Proteus mirabilis aroE Shikimate dehydrogenase (NADP(+))

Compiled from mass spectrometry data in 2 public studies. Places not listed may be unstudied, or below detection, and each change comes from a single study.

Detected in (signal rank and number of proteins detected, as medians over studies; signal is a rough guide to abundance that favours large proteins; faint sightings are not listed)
- biofilm (Proteus mirabilis with Escherichia coli); rank 1600 of 5300 (1 study)
- biofilm (Proteus mirabilis with Escherichia coli with Enterococcus faecalis); rank 1700 of 5700 (1 study)
- biofilm (Proteus mirabilis with Enterococcus faecalis); rank 1800 of 5000 (1 study)
- cultured cells; rank 1100 of 1700 (1 study)